SAUSA300_2359 Amino acid ABC transporter, amino acid-binding protein in Staphylococcus aureus

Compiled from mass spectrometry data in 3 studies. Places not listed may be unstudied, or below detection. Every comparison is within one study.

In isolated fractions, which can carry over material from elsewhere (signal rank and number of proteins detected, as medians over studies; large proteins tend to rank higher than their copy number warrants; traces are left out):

cultured cells, culture medium  #110 of 950 (2 studies, 95 to 120)

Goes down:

cells of Staphylococcus aureus USA300 LAC grown in TSB; 16 h vs 3 h of growth: 1.9x (n=4)
Staphylococcus aureus USA300 JE2 cultures in BHI broth; cefazolin (16 µg/mL) vs untreated: 1.8x (n=3)